## ATP-dependent RNA helicase DDX50 (DDX50) in Homo sapiens (entries 1 to 238 of 714)

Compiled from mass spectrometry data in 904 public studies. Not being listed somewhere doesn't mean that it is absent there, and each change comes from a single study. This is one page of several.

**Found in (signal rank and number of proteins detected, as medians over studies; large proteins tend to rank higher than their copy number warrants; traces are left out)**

HMC3 cells — rank 430 of 8200 (1 study)
iPSC-derived midbrain progenitor cells — rank 420 of 6700 (1 study)
PEO1 cells — rank 430 of 6300 (1 study)
OVCAR-3 cells — rank 550 of 8700 (2 studies, 530 to 560)
NCI-H660 cells — rank 640 of 9500 (1 study)
OV231 cells — rank 660 of 7200 (1 study)
Flp-In T-REx 293 cells — rank 730 of 8300 (1 study)
MDA-MB-231-LM2 cells — rank 600 of 5600 (1 study)
SEM cells — rank 740 of 8100 (1 study)
CHP-212 cells — rank 370 of 1900 (1 study)
CD4+ T cells — rank 740 of 7700 (3 studies, 150 to 1400)
T-ALL cells — rank 650 of 4800 (2 studies, 210 to 1100)
prostate cancer cells — rank 840 of 7100 (3 studies, 570 to 1500)
NALM-6 cells — rank 910 of 8100 (1 study)
OCI-Ly1 cells — rank 900 of 7900 (1 study)
SNU-423 cells — rank 830 of 6600 (1 study)
RD cells — rank 900 of 7700 (2 studies, 550 to 1300)
embryonic stem cells — rank 890 of 7100 (6 studies, 660 to 2800)
HaCaT cells (Homo sapiens with Human alphaherpesvirus 1) — rank 830 of 5800 (1 study)
trophectoderm-like cells — rank 1000 of 8600 (1 study)
TIG-3 cells — rank 900 of 6700 (1 study)
Flp-In 293 cells — rank 980 of 7700 (1 study)
KBM-7 cells — rank 1000 of 7500 (1 study)
induced pluripotent stem cells — rank 1000 of 7300 (17 studies, middle half 780 to 1600)
renal proximal tubular epithelial cells — rank 1000 of 7500 (1 study)
RC-K8 cells — rank 1000 of 7800 (1 study)
renal proximal tubular epithelial cells (Homo sapiens with BK polyomavirus) — rank 1000 of 7500 (1 study)
Panc-1 cells — rank 970 of 6600 (5 studies, 320 to 1700)
proximal tubular epithelial cells — rank 960 of 6400 (1 study)
A549 cells (Homo sapiens with Human adenovirus C serotype 5) — rank 900 of 5600 (1 study)
lymphoma cell lines — rank 1200 of 9100 (1 study)
iPS cells — rank 760 of 3800 (4 studies, 580 to 1300)
N/TERT-1 keratinocytes — rank 1000 of 6900 (1 study)
LM2 cells — rank 1100 of 7400 (1 study)
HEK293 Flp-In cells — rank 1200 of 8400 (1 study)
embryoid bodies — rank 1100 of 7200 (1 study)
MEL202 R625G-DEG cells — rank 1200 of 7900 (1 study)
OV81.2 cells — rank 1100 of 7200 (1 study)
NBL-S cells — rank 870 of 3900 (1 study)
Ishikawa cells — rank 1200 of 6800 (1 study)
iPSC-derived cardiac cells — rank 1200 of 6800 (1 study)
NLF cells — rank 850 of 3600 (1 study)
ovarian clear cell carcinoma cells — rank 1100 of 6100 (1 study)
iPSC-derived cardiomyocyte differentiation culture — rank 950 of 4400 (1 study)
neural progenitor cells — rank 1200 of 7300 (3 studies, 980 to 2000)
1BR3-hTERT cells — rank 1200 of 7400 (1 study)
cancer cell lines — rank 1200 of 6900 (2 studies, 1100 to 1300)
HSC-6 cells — rank 840 of 3200 (1 study)
JeKo-1 cells — rank 1100 of 5500 (1 study)
fibroblasts (Homo sapiens with Human betaherpesvirus 5) — rank 1200 of 6900 (1 study)
BJ-5ta cells — rank 1200 of 6400 (1 study)
cultured breast cell line — rank 1300 of 6900 (1 study)
HEK293T cells (Homo sapiens with Severe acute respiratory syndrome coronavirus 2) — rank 1100 of 5200 (1 study)
BE(2)-C cells — rank 1100 of 5400 (2 studies, 330 to 1900)
KYSE-270 cells — rank 1400 of 8300 (1 study)
OECM-1 cells — rank 1300 of 6700 (1 study)
CD34+ hematopoietic stem/progenitor cells — rank 1300 of 7000 (1 study)
U-87 MG cells — rank 1400 of 7900 (2 studies, 900 to 1900)
SCaBER cells — rank 1200 of 5400 (1 study)
SK-N-BE(2) cells (Homo sapiens with Human alphaherpesvirus 3) — rank 1200 of 5600 (1 study)
EGI-1 cells — rank 1200 of 5800 (1 study)
HL-60 cells — rank 1200 of 5500 (4 studies, 540 to 2200)
SH-SY5Y cells — rank 1400 of 7300 (14 studies, middle half 1000 to 2000)
T-REx-293 cells — rank 1400 of 7100 (2 studies)
SUM159PT cells — rank 1200 of 5600 (5 studies, 910 to 2300)
QBI-293 cells — rank 1400 of 7000 (1 study)
choroid plexus organoids — rank 1300 of 6300 (1 study)
ERα-CALUX cells — rank 1200 of 4700 (1 study)
Burkitt lymphoma tumor — rank 1200 of 4900 (1 study)
Calu-3 cells (Homo sapiens with Severe acute respiratory syndrome coronavirus 2) — rank 1500 of 7400 (3 studies, 1400 to 2600)
NB1 cells — rank 1600 of 8300 (2 studies, 950 to 2200)
LS180 cells — rank 1800 of 11000 (1 study)
Huh7 cells (Homo sapiens with MERS coronavirus) — rank 1400 of 6900 (1 study)
KM12 cells — rank 1300 of 5500 (2 studies, 960 to 1600)
SK-BR-3 cells — rank 1300 of 5600 (1 study)
Mast97 cells — rank 1600 of 8700 (1 study)
giant cell tumor of bone cells — rank 1500 of 7000 (1 study)
Kasumi-1 cells — rank 1200 of 4500 (3 studies, 600 to 2000)
EA.hy926 cells — rank 1500 of 7900 (2 studies, 550 to 2500)
HaCaT cells — rank 1500 of 7100 (4 studies, 810 to 2600)
hESC-derived organoids — rank 1500 of 7200 (1 study)
medulloblastoma tumor — rank 1600 of 8300 (1 study)
T24 cells — rank 1200 of 4400 (4 studies, 750 to 1600)
KG-1 cells — rank 1400 of 6000 (1 study)
neural stem cells — rank 1600 of 8400 (2 studies, 1400 to 1800)
MAST109 cells — rank 1700 of 8700 (1 study)
MOLT-4 cells — rank 1300 of 5600 (2 studies, 1200 to 1400)
TEX cells — rank 1500 of 6800 (1 study)
HMy2.C1R cells — rank 1600 of 7700 (1 study)
HAP1 cells — rank 1500 of 7000 (12 studies, middle half 1400 to 1800)
SK-MEL-28 cells — rank 1900 of 11000 (1 study)
SCC-25 cells — rank 1000 of 3300 (1 study)
HEK293 cells — rank 1400 of 6000 (42 studies, middle half 1100 to 1700)
K562 cells — rank 1400 of 6200 (20 studies, middle half 1200 to 1700)
HT-1080 cells — rank 1300 of 5000 (5 studies, 1000 to 2600)
RMG-1 cells — rank 910 of 2500 (1 study)
MIA PaCa-2 cells — rank 1400 of 5600 (8 studies, middle half 1100 to 1800)
COR-L24 cells — rank 1700 of 8500 (1 study)
urothelial cells (Homo sapiens with BK polyomavirus) — rank 1600 of 7500 (1 study)
293T cells (Homo sapiens with Severe acute respiratory syndrome coronavirus 2) — rank 1600 of 7600 (1 study)
vertebra bone marrow — rank 1400 of 5400 (1 study)
A431 cells — rank 1700 of 8000 (2 studies, 430 to 2900)
KCNR cells — rank 1800 of 8700 (1 study)
CD8+ CAR-T cells — rank 1500 of 6400 (1 study)
lymphoblastoid cells — rank 1200 of 3600 (2 studies, 1100 to 1200)
acute myeloid leukemia cells — rank 1300 of 4300 (1 study)
A2780 cells — rank 1600 of 7300 (3 studies, 100 to 1800)
BT-549 cells — rank 1500 of 5900 (4 studies, 1200 to 1600)
OVSAHO cells — rank 1400 of 5000 (1 study)
HFFF-TERT fibroblasts (Homo sapiens with Human betaherpesvirus 5) — rank 1600 of 7000 (2 studies, 1500 to 1800)
Caco-2 cells (Homo sapiens with Severe acute respiratory syndrome coronavirus 2) — rank 1400 of 5100 (4 studies, 1000 to 1800)
SU.86.86 cells — rank 1700 of 7900 (1 study)
A549-hACE2 cells (Homo sapiens with Severe acute respiratory syndrome coronavirus 2) — rank 1600 of 6700 (1 study)
1321N1 cells — rank 2000 of 11000 (1 study)
HSMM-C3 cells — rank 1300 of 4100 (1 study)
MCF10A cells — rank 1600 of 6300 (7 studies, 870 to 2400)
HEK293T cells — rank 1400 of 5400 (42 studies, middle half 840 to 1800)
SET-2 cells — rank 1500 of 5900 (1 study)
stem cell-derived cerebral organoids — rank 1500 of 5600 (1 study)
LP-1 cells — rank 1800 of 8100 (1 study)
Caco-2 cells — rank 1400 of 5200 (5 studies, 1400 to 2600)
mobilized peripheral blood CD34+ cells — rank 1800 of 8300 (1 study)
mesenchymal stem cells — rank 1700 of 6900 (2 studies, 1600 to 1700)
brainstem organoids — rank 1100 of 3000 (1 study)
A549-hACE2 cells — rank 1600 of 6700 (1 study)
urothelial cells — rank 1700 of 7500 (1 study)
HFF-1 cells — rank 1500 of 5400 (3 studies, 1000 to 2500)
hTERT RPE-1 cells — rank 1800 of 7800 (2 studies, 1600 to 1900)
Jurkat cells — rank 1600 of 5900 (16 studies, middle half 1200 to 1800)
SW620 cells — rank 1600 of 6500 (5 studies, 780 to 2100)
HPB-ALL cells — rank 1200 of 3200 (1 study)
JJN-3 cells — rank 1900 of 8400 (1 study)
BT-474 cells — rank 1600 of 5800 (4 studies, 840 to 2900)
iPSC-derived neural cells — rank 1900 of 8300 (1 study)
osteosarcoma cells — rank 1700 of 7100 (1 study)
RS4;11 cells — rank 1600 of 5800 (1 study)
MD55A3 cells — rank 1800 of 7700 (1 study)
D283 Med cells — rank 2000 of 9600 (1 study)
iPSC-derived endothelial cells — rank 1700 of 6700 (1 study)
RKO cells — rank 1500 of 5200 (9 studies, middle half 1500 to 1700)
luminal progenitor cells — rank 1600 of 5800 (1 study)
low-grade serous ovarian cancer cells — rank 1200 of 3400 (1 study)
THP-1 cells — rank 1600 of 5500 (14 studies, middle half 1300 to 2100)
U2OS cells — rank 1600 of 5400 (17 studies, middle half 1100 to 1900)
MDA-MB-468 cells — rank 1600 of 5600 (5 studies, 1100 to 1700)
T47D cells — rank 1500 of 4800 (7 studies, 990 to 2000)
Calu-3 cells — rank 1800 of 7400 (2 studies, 1200 to 2500)
peripheral blood AML blasts — rank 1600 of 5500 (1 study)
KG-1a cells — rank 1700 of 6000 (1 study)
bone marrow mesenchymal stem cells — rank 1600 of 5500 (2 studies)
PLB-985 cells — rank 1700 of 5900 (1 study)
AC16 cells (Homo sapiens with Severe acute respiratory syndrome coronavirus 2) — rank 1400 of 4400 (1 study)
NCI-H1568 cells — rank 1800 of 7200 (1 study)
MM6 cells — rank 1700 of 5900 (1 study)
EOL-1 cells — rank 1700 of 5900 (1 study)
Mono-Mac-6 cells — rank 1700 of 6000 (1 study)
medulloblastoma — rank 1900 of 7700 (2 studies, 1600 to 2300)
HT-29 cells — rank 1900 of 7500 (5 studies, 1000 to 2300)
CCRF-CEM cells — rank 1300 of 3600 (1 study)
HFF-1 cells (Homo sapiens with Human betaherpesvirus 5) — rank 1600 of 5100 (1 study)
iPSC-derived cardioids — rank 1500 of 4600 (1 study)
RH36 cells — rank 1400 of 4300 (1 study)
ME-1 cells — rank 1700 of 5800 (1 study)
Huh7 cells — rank 1900 of 7300 (10 studies, middle half 1200 to 2600)
cancer-associated fibroblasts — rank 1800 of 6700 (2 studies, 1600 to 2100)
22Rv1 cells — rank 1600 of 5200 (7 studies, 990 to 2700)
PEER cells — rank 1300 of 3400 (1 study)
gastric cancer cell lines — rank 1900 of 7500 (1 study)
ES-2 cells — rank 1500 of 4800 (1 study)
brain — rank 1600 of 5500 (2 studies, 240 to 3100)
Hep3B2.1-7 cells — rank 1800 of 6600 (1 study)
UM-UC-3 cells — rank 1400 of 4100 (2 studies, 1400 to 1500)
OKF6/TERT1 cells — rank 1400 of 4100 (1 study)
tumor pericytes — rank 1700 of 5600 (1 study)
leukemic stem/progenitor cells — rank 2000 of 7800 (1 study)
ML-2 cells — rank 1700 of 5800 (1 study)
OCI-AML2 cells — rank 1600 of 5200 (2 studies, 1100 to 2100)
Ramos cells — rank 1500 of 4500 (5 studies, 970 to 4600)
SW480 and SW620 cells — rank 1400 of 3700 (1 study)
Huh7 cells (Homo sapiens with Severe acute respiratory syndrome coronavirus 2) — rank 1700 of 5900 (2 studies)
U1 cells (Homo sapiens with Human immunodeficiency virus 1) — rank 1800 of 6400 (1 study)
cultured cancer cells — rank 2100 of 8300 (1 study)
HFFF2 cells (Homo sapiens with Human betaherpesvirus 5) — rank 1900 of 6800 (1 study)
HEL92.1.7 cells — rank 1700 of 5800 (1 study)
H9 embryonic stem cells — rank 1500 of 4600 (1 study)
OPM-2 cells — rank 2100 of 8100 (1 study)
HBLAK cells — rank 1100 of 2400 (1 study)
cholangiocytes — rank 2000 of 7500 (1 study)
PSN1 cells — rank 2200 of 8900 (1 study)
293T cells — rank 1700 of 5400 (2 studies, 1600 to 1800)
colorectal tumor — rank 2100 of 8000 (2 studies, 1400 to 2700)
MDA-MB-435 cells — rank 1000 of 2000 (1 study)
MDA-MB-231 cells — rank 1600 of 4800 (30 studies, middle half 1400 to 2000)
SW480 cells — rank 1900 of 6700 (8 studies, middle half 1500 to 2700)
triple-negative breast cancer cells — rank 1100 of 2300 (1 study)
diffuse intrinsic pontine glioma cells — rank 1200 of 2600 (1 study)
MKL-1 cells (Homo sapiens with Merkel cell polyomavirus) — rank 1500 of 3900 (1 study)
OVCAR-8 cells — rank 1800 of 6300 (2 studies, 1600 to 2100)
A673 cells — rank 1800 of 5900 (2 studies, 1400 to 2200)
SCC13 cells — rank 1500 of 4400 (1 study)
A549 cells (Homo sapiens with Influenza A virus) — rank 2000 of 7100 (4 studies, 1000 to 3100)
MOLM-13 cells — rank 1800 of 5800 (3 studies, 600 to 2100)
midbrain organoids — rank 1900 of 6300 (1 study)
iPSC-derived cardiomyocytes — rank 1900 of 6200 (5 studies, 1200 to 2900)
dermal microvascular endothelial cells — rank 2000 of 6700 (2 studies, 1300 to 2700)
C-33 A cells — rank 890 of 1400 (1 study)
SW1463 cells — rank 2200 of 8600 (1 study)
Expi293F cells — rank 1400 of 3400 (1 study)
astrocytes (Homo sapiens with Human immunodeficiency virus 1 with Severe acute respiratory syndrome coronavirus 2) — rank 1800 of 5600 (1 study)
PeTa cells — rank 1500 of 3700 (1 study)
U937 cells — rank 1800 of 5400 (6 studies, 950 to 2600)
PC-3 cells — rank 1900 of 6400 (9 studies, middle half 1700 to 2500)
JHOC-5 cells — rank 2000 of 6900 (2 studies, 1100 to 2900)
SaOS-2 cells — rank 1800 of 5400 (2 studies, 1100 to 2500)
A375 cells — rank 1900 of 6000 (13 studies, middle half 1700 to 2300)
GP2d cells — rank 1900 of 6200 (1 study)
neuroblastoma cells — rank 1500 of 3800 (1 study)
Panc 10.05 cells — rank 1800 of 5500 (1 study)
MV4-11 cells — rank 2000 of 6300 (6 studies, 770 to 2800)
A549 cells (Homo sapiens with Severe acute respiratory syndrome coronavirus 2) — rank 1900 of 6000 (2 studies)
breast cell lines — rank 1200 of 2300 (1 study)
TT cells — rank 2200 of 8100 (1 study)
peripheral blood leukemia cells — rank 1900 of 5600 (3 studies, 1500 to 2300)
P12-ICHIKAWA cells — rank 1400 of 3300 (1 study)
NB4 cells — rank 1700 of 4900 (2 studies, 1400 to 2000)
Hs 578T cells — rank 1900 of 5600 (2 studies, 1800 to 1900)
low-grade serous ovarian carcinoma cell lines — rank 1800 of 5500 (1 study)
SNU-C5 cells (Homo sapiens with Escherichia coli) — rank 2400 of 9100 (1 study)
SKOV3-IP1 cells — rank 2000 of 6300 (1 study)
skin tumor — rank 2000 of 6500 (1 study)
CHME3 cells — rank 1500 of 3800 (1 study)
NIH:OVCAR-3 cells — rank 1800 of 4900 (1 study)
UT-7 cells — rank 1900 of 5900 (1 study)
PL-21 cells — rank 1900 of 5700 (1 study)
A-498 cells — rank 2200 of 7400 (1 study)
A549 cells — rank 2000 of 6400 (23 studies, middle half 1500 to 2300)
SD-1 cells — rank 1900 of 5700 (1 study)
pancreatic cancer cells — rank 2000 of 6300 (3 studies, 1200 to 2300)